Title: Saccharomyces cerevisiae 25S rRNA (uridine(2634)-N(3))-methyltransferase (BMT5) [P40493]

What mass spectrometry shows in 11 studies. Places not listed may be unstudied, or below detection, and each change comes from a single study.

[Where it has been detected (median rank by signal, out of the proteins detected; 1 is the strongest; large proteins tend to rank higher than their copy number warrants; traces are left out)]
- cultured cells  rank 2400 of 3800 (10 studies, middle half 2000 to 2500)

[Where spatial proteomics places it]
- nucleus  yeast cells

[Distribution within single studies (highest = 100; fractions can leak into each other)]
- fractions of cultured cells: ER membranes, Rtn1 immunoisolation 100, crude membranes 41, whole 19, carbonate-washed membranes 13

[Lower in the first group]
- 2 ug/ml tunicamycin (3 h) vs untreated — whole-cell homogenate of Saccharomyces cerevisiae (strain SSY122) cells grown in SCD medium — quantified only in untreated (n=3)